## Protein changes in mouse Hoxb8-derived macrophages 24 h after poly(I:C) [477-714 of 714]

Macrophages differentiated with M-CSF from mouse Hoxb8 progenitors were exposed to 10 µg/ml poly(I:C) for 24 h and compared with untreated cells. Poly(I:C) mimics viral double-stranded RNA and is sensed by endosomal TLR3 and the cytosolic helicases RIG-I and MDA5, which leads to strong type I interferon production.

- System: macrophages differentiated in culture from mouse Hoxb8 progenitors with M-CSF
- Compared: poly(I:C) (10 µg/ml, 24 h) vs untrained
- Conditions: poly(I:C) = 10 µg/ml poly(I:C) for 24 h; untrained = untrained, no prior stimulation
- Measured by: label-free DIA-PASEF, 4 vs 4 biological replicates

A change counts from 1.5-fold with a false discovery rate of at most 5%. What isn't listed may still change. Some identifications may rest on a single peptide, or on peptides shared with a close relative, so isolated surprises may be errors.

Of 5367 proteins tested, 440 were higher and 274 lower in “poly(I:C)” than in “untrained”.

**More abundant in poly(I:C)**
symbol	protein_name	fold	replicates_agreeing
Tdrd7	Tudor domain-containing protein 7	2.2x	4/4
Ccl7	C-C motif chemokine 7	2.2x	4/4
Usb1	U6 snRNA phosphodiesterase 1	2.2x	4/4
Psme1	Proteasome activator complex subunit 1	2.2x	4/4
Pilra	Paired immunoglobulin-like type 2 receptor alpha	2.2x	3/3
Cd72	B-cell differentiation antigen CD72	2.2x	4/4
Rap2c	Ras-related protein Rap-2c	2.2x	4/4
Stat3	Signal transducer and activator of transcription 3	2.2x	4/4
Gsdmd	Gasdermin-D	2.1x	4/4
Irf9	Interferon regulatory factor 9	2.1x	4/4
Mitd1	MIT domain-containing protein 1	2.1x	4/4
Ctsh	Pro-cathepsin H	2.1x	4/4
Sppl2a	Signal peptide peptidase-like 2A	2.1x	4/4
Dcp2	m7GpppN-mRNA hydrolase	2.1x	4/4
Mlkl	Mixed lineage kinase domain-like protein	2.1x	4/4
Crybg1		2.1x	4/4
F13b	Coagulation factor XIII B chain	2.1x	4/4
Crlf2	Cytokine receptor-like factor 2	2.1x	4/4
Tmc5	Transmembrane channel-like protein 5	2.1x	4/4
Cemip2	Cell surface hyaluronidase	2.1x	4/4
Vcpip1	Deubiquitinating protein VCPIP1	2.1x	4/4
Zfp36l2	mRNA decay activator protein ZFP36L2	2.1x	4/4
Tor1aip1	Torsin-1A-interacting protein 1	2.1x	4/4
Mocs2		2.1x	4/4
Rmdn3	Regulator of microtubule dynamics protein 3	2.1x	4/4
Casp1	Caspase-1	2.1x	4/4
Thbs1	Thrombospondin-1	2.1x	4/4
Parp3	Protein mono-ADP-ribosyltransferase PARP3	2x	4/4
Nfxl1		2x	4/4
Flnb	Filamin-B	2x	4/4
Ankrd17	Ankyrin repeat domain-containing protein 17	2x	4/4
Clec4d	C-type lectin domain family 4 member D	2x	4/4
Cd47	Leukocyte surface antigen CD47	2x	4/4
Erap1	Endoplasmic reticulum aminopeptidase 1	2x	4/4
Scarb2	Lysosome membrane protein 2	2x	4/4
Snx10	Sorting nexin-10	2x	4/4
Abcg1	ATP-binding cassette sub-family G member 1	2x	4/4
Ptprj	Receptor-type tyrosine-protein phosphatase eta	2x	4/4
P2rx4	P2X purinoceptor 4	2x	4/4
Plscr3	Phospholipid scramblase 3	2x	4/4
Rap2a	Ras-related protein Rap-2a	2x	4/4
Pstpip2	Proline-serine-threonine phosphatase-interacting protein 2	2x	4/4
Ccdc25	Coiled-coil domain-containing protein 25	2x	4/4
Cd300lf	CMRF35-like molecule 1	2x	4/4
Trim26	Tripartite motif-containing protein 26	2x	4/4
Ly75	Lymphocyte antigen 75	2x	4/4
Lpcat2	Lysophosphatidylcholine acyltransferase 2	2x	4/4
Trim34a	E3 ubiquitin-protein ligase TRIM34A	2x	4/4
Lacc1	Purine nucleoside phosphorylase LACC1	2x	4/4
Abcc5	ATP-binding cassette sub-family C member 5	2x	4/4
Lyn	Tyrosine-protein kinase Lyn	2x	4/4
Rhbdf2	Inactive rhomboid protein 2	1.9x	4/4
Casp7	Caspase-7	1.9x	4/4
Max	Protein max	1.9x	4/4
Cdc42ep4	Cdc42 effector protein 4	1.9x	4/4
Dnaja1	DnaJ homolog subfamily A member 1	1.9x	4/4
Cbx4	E3 SUMO-protein ligase CBX4	1.9x	4/4
Pcgf5	Polycomb group RING finger protein 5	1.9x	4/4
Clcn7	H(+)/Cl(-) exchange transporter 7	1.9x	4/4
Ahnak2		1.9x	4/4
Irak2	Interleukin-1 receptor-associated kinase-like 2	1.9x	4/4
Tnfrsf1b	Tumor necrosis factor receptor superfamily member 1B	1.9x	4/4
Vrk2	Serine/threonine-protein kinase VRK2	1.9x	4/4
Aoah	Acyloxyacyl hydrolase	1.9x	4/4
Carhsp1	Calcium-regulated heat stable protein 1	1.9x	4/4
Rab22a	Ras-related protein Rab-22A	1.9x	4/4
Nlrp3	NACHT, LRR and PYD domains-containing protein 3	1.9x	4/4
Ehd1	EH domain-containing protein 1	1.9x	4/4
Zyx	Zyxin	1.9x	4/4
Trps1	Zinc finger transcription factor Trps1	1.9x	4/4
Cd82	CD82 antigen	1.9x	4/4
Rap1b	Ras-related protein Rap-1b	1.9x	4/4
Pdk3	[Pyruvate dehydrogenase (acetyl-transferring)] kinase isozyme 3, mitochondrial	1.9x	4/4
Rab12	Ras-related protein Rab-12	1.9x	4/4
Ankle2	Ankyrin repeat and LEM domain-containing protein 2	1.9x	4/4
Cybc1	Cytochrome b-245 chaperone 1	1.9x	4/4
Myl12a		1.9x	4/4
Trim14	Tripartite motif-containing protein 14	1.9x	4/4
Nampt	Nicotinamide phosphoribosyltransferase	1.8x	4/4
Chmp2a	Charged multivesicular body protein 2a	1.8x	4/4
Lcp2	Lymphocyte cytosolic protein 2	1.8x	4/4
Arf5	ADP-ribosylation factor 5	1.8x	4/4
Lrch1	Leucine-rich repeat and calponin homology domain-containing protein 1	1.8x	4/4
Basp1	Brain acid soluble protein 1	1.8x	4/4
Lilrb3		1.8x	4/4
Limd2	LIM domain-containing protein 2	1.8x	4/4
Stard3	StAR-related lipid transfer protein 3	1.8x	4/4
Cybb	NADPH oxidase 2	1.8x	4/4
Kpna3	Importin subunit alpha-4	1.8x	4/4
Stim2	Stromal interaction molecule 2	1.8x	4/4
Serpinb1a	Leukocyte elastase inhibitor A	1.8x	4/4
Grap	GRB2-related adapter protein	1.8x	4/4
Malt1	Mucosa-associated lymphoid tissue lymphoma translocation protein 1 homolog	1.8x	4/4
Dnajc1	DnaJ homolog subfamily C member 1	1.8x	4/4
Rgs14	Regulator of G-protein signaling 14	1.8x	4/4
Uaca	Uveal autoantigen with coiled-coil domains and ankyrin repeats	1.8x	4/4
Slc31a1	High affinity copper uptake protein 1	1.8x	4/4
Mtmr14	Phosphatidylinositol-3,5-bisphosphate 3-phosphatase MTMR14	1.8x	4/4
Vnn1	Pantetheinase	1.8x	4/4
Cox17	Cytochrome c oxidase copper chaperone	1.8x	4/4
Ikbke	Inhibitor of nuclear factor kappa-B kinase subunit epsilon	1.8x	4/4
Stau1	Double-stranded RNA-binding protein Staufen homolog 1	1.8x	4/4
Tmbim6	Bax inhibitor 1	1.8x	4/4
Ythdf1	YTH domain-containing family protein 1	1.8x	4/4
Chil3	Chitinase-like protein 3	1.8x	4/4
Iqsec2	IQ motif and SEC7 domain-containing protein 2	1.8x	4/4
Zc3hav1	Zinc finger CCCH-type antiviral protein 1	1.7x	4/4
Tbk1	Serine/threonine-protein kinase TBK1	1.7x	4/4
Abhd16a	Phosphatidylserine lipase ABHD16A	1.7x	4/4
Ctsc	Dipeptidyl peptidase 1	1.7x	4/4
Ralb	Ras-related protein Ral-B	1.7x	4/4
Pik3ap1	Phosphoinositide 3-kinase adapter protein 1	1.7x	4/4
Rnf14	E3 ubiquitin-protein ligase RNF14	1.7x	4/4
Rtn3	Reticulon-3	1.7x	4/4
Sdhaf2	Succinate dehydrogenase assembly factor 2, mitochondrial	1.7x	4/4
Sowahc	Ankyrin repeat domain-containing protein SOWAHC	1.7x	4/4
Mien1	Migration and invasion enhancer 1	1.7x	4/4
Ndst2	Bifunctional heparan sulfate N-deacetylase/N-sulfotransferase 2	1.7x	3/3
Pnpt1	Polyribonucleotide nucleotidyltransferase 1, mitochondrial	1.7x	4/4
Aim2	Interferon-inducible protein AIM2	1.7x	4/4
Gna13	Guanine nucleotide-binding protein subunit alpha-13	1.7x	4/4
Tcirg1		1.7x	4/4
Igf2	Insulin-like growth factor 2	1.7x	4/4
C3ar1	C3a anaphylatoxin chemotactic receptor	1.7x	4/4
Gmppb	Mannose-1-phosphate guanylyltransferase catalytic subunit beta	1.7x	4/4
Scyl2	SCY1-like protein 2	1.7x	4/4
Sec11a	Signal peptidase complex catalytic subunit SEC11A	1.7x	4/4
Itpkb		1.7x	3/3
Trim56	E3 ubiquitin-protein ligase TRIM56	1.6x	4/4
Golga3	Golgin subfamily A member 3	1.6x	4/4
Hpse	Heparanase	1.6x	4/4
Itga5	Integrin alpha-5	1.6x	4/4
Acaa1a	3-ketoacyl-CoA thiolase A, peroxisomal	1.6x	4/4
Prkx	cAMP-dependent protein kinase catalytic subunit PRKX	1.6x	4/4
Brd2	Bromodomain-containing protein 2	1.6x	4/4
Plekhf2	Pleckstrin homology domain-containing family F member 2	1.6x	4/4
Ppfibp2	Liprin-beta-2	1.6x	4/4
Acp2	Lysosomal acid phosphatase	1.6x	4/4
Csrp1	Cysteine and glycine-rich protein 1	1.6x	4/4
Anpep	Aminopeptidase N	1.6x	4/4
Rel	Proto-oncogene c-Rel	1.6x	4/4
Fis1	Mitochondrial fission 1 protein	1.6x	4/4
Plcl2	Inactive phospholipase C-like protein 2	1.6x	4/4
Aida	Axin interactor, dorsalization-associated protein	1.6x	4/4
Nr3c1	Glucocorticoid receptor	1.6x	4/4
Rab43	Ras-related protein Rab-43	1.6x	4/4
Mgll	Monoglyceride lipase	1.6x	4/4
Ift22	Intraflagellar transport protein 22 homolog	1.6x	4/4
Denr	Density-regulated protein	1.6x	4/4
Lnpep	Leucyl-cystinyl aminopeptidase	1.6x	4/4
Srgap1	SLIT-ROBO Rho GTPase-activating protein 1	1.6x	4/4
Hpcal1	Hippocalcin-like protein 1	1.6x	4/4
Coro2a	Coronin-2A	1.6x	4/4
Triobp	TRIO and F-actin-binding protein	1.6x	4/4
Ppp2r5a	Serine/threonine-protein phosphatase 2A 56 kDa regulatory subunit alpha isoform	1.6x	4/4
Mink1	Misshapen-like kinase 1	1.6x	4/4
Slc44a2	Choline transporter-like protein 2	1.6x	4/4
Prss33	Serine protease 33	1.6x	3/3
Usf1	Upstream stimulatory factor 1	1.6x	4/4
Slc12a7	Solute carrier family 12 member 7	1.6x	4/4
Pnpla7	Patatin-like phospholipase domain-containing protein 7	1.6x	4/4
Tubb4b	Tubulin beta-4B chain	1.6x	4/4
Cmtr1	Cap-specific mRNA (nucleoside-2'-O-)-methyltransferase 1	1.6x	4/4
Ppp4r3a	Serine/threonine-protein phosphatase 4 regulatory subunit 3A	1.6x	4/4
Abhd17b	Alpha/beta hydrolase domain-containing protein 17B	1.6x	4/4
Cd180	CD180 antigen	1.6x	4/4
Tlr7	Toll-like receptor 7	1.6x	4/4
Slc35f6	Solute carrier family 35 member F6	1.6x	4/4
Slc3a2	Amino acid transporter heavy chain SLC3A2	1.6x	4/4
Vasp	Vasodilator-stimulated phosphoprotein	1.6x	4/4
Gde1	Glycerophosphodiester phosphodiesterase 1	1.6x	3/3
Ociad1	OCIA domain-containing protein 1	1.5x	4/4
Fmr1	Fragile X messenger ribonucleoprotein 1	1.5x	4/4
Map2k1	Dual specificity mitogen-activated protein kinase kinase 1	1.5x	4/4
Ankib1	Ankyrin repeat and IBR domain-containing protein 1	1.5x	4/4
Tfg		1.5x	4/4
Rala	Ras-related protein Ral-A	1.5x	4/4
Chd1	Chromodomain-helicase-DNA-binding protein 1	1.5x	4/4
Erbin	Erbin	1.5x	4/4
Dnaja2	DnaJ homolog subfamily A member 2	1.5x	4/4
Synj1	Synaptojanin-1	1.5x	4/4
Rab10	Ras-related protein Rab-10	1.5x	4/4
Aifm2	Ferroptosis suppressor protein 1	1.5x	4/4
Gfpt1	Glutamine--fructose-6-phosphate aminotransferase [isomerizing] 1	1.5x	4/4
Adam9	Disintegrin and metalloproteinase domain-containing protein 9	1.5x	4/4
Marchf5	E3 ubiquitin-protein ligase MARCHF5	1.5x	4/4
Coro1b	Coronin-1B	1.5x	4/4
Usp15	Ubiquitin carboxyl-terminal hydrolase 15	1.5x	4/4
Prdx5	Peroxiredoxin-5, mitochondrial	1.5x	4/4
Spp2	Secreted phosphoprotein 24	1.5x	4/4
Cant1	Soluble calcium-activated nucleotidase 1	1.5x	4/4
Slc25a12	Electrogenic aspartate/glutamate antiporter SLC25A12, mitochondrial	1.5x	4/4
Tbc1d1	TBC1 domain family member 1	1.5x	4/4
G3bp2	Ras GTPase-activating protein-binding protein 2	1.5x	4/4

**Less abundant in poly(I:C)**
gene	protein	fold	replicates_agreeing
Nat10	RNA cytidine acetyltransferase	1.6x	4/4
Setdb1	Histone-lysine N-methyltransferase SETDB1	1.6x	4/4
Gtpbp4	GTP-binding protein 4	1.6x	4/4
Igf2r	Cation-independent mannose-6-phosphate receptor	1.6x	4/4
Xpc	DNA repair protein complementing XP-C cells homolog	1.6x	4/4
Wdr46	WD repeat-containing protein 46	1.6x	4/4
Exosc1	Exosome complex component CSL4	1.6x	4/4
Cdc73	Parafibromin	1.6x	4/4
Ipo4	Importin-4	1.6x	4/4
Plod1	Procollagen-lysine,2-oxoglutarate 5-dioxygenase 1	1.6x	4/4
Gpatch11	G patch domain-containing protein 11	1.6x	4/4
Brd3	Bromodomain-containing protein 3	1.6x	4/4
Mcm4	DNA replication licensing factor MCM4	1.6x	4/4
Rnf128	E3 ubiquitin-protein ligase RNF128	1.6x	3/3
Pid1	PTB-containing, cubilin and LRP1-interacting protein	1.6x	4/4
Dcaf7	DDB1- and CUL4-associated factor 7	1.6x	4/4
Glipr1	Glioma pathogenesis-related protein 1	1.6x	4/4
Set	Protein SET	1.6x	4/4
Utp18	U3 small nucleolar RNA-associated protein 18 homolog	1.5x	4/4
Exosc8	Exosome complex component RRP43	1.5x	4/4
Ube2i	SUMO-conjugating enzyme UBC9	1.5x	4/4
Gna12	Guanine nucleotide-binding protein subunit alpha-12	1.5x	4/4
Msh6	DNA mismatch repair protein Msh6	1.5x	3/3
Lrp12	Low-density lipoprotein receptor-related protein 12	1.5x	4/4
Cyth4	Cytohesin-4	1.5x	4/4
Rbpj	Recombining binding protein suppressor of hairless	1.5x	4/4
Rpa1	Replication protein A 70 kDa DNA-binding subunit	1.5x	4/4
Epb41	Protein 4.1	1.5x	4/4
Pfkfb4	6-phosphofructo-2-kinase/fructose-2,6-bisphosphatase 4	1.5x	4/4
Hpf1	Histone PARylation factor 1	1.5x	4/4
Nvl	Nuclear valosin-containing protein-like	1.5x	4/4
Ldlrap1	Low density lipoprotein receptor adapter protein 1	1.5x	4/4
Ptpre	Receptor-type tyrosine-protein phosphatase epsilon	1.5x	4/4
Trim32	E3 ubiquitin-protein ligase TRIM32	1.5x	4/4
Slc40a1	Ferroportin	1.5x	4/4
Kti12	Protein KTI12 homolog	1.5x	4/4
Mybbp1a	Myb-binding protein 1A	1.5x	4/4
Ddb1	DNA damage-binding protein 1	1.5x	4/4
Rbm42	RNA-binding protein 42	1.5x	4/4
Mcm7	DNA replication licensing factor MCM7	1.5x	4/4
Cdk18	Cyclin-dependent kinase 18	1.5x	4/4
Rpa3	Replication protein A 14 kDa subunit	1.5x	4/4
Dut	Deoxyuridine 5'-triphosphate nucleotidohydrolase	1.5x	4/4
Cenpe	Centromere-associated protein E	1.5x	3/3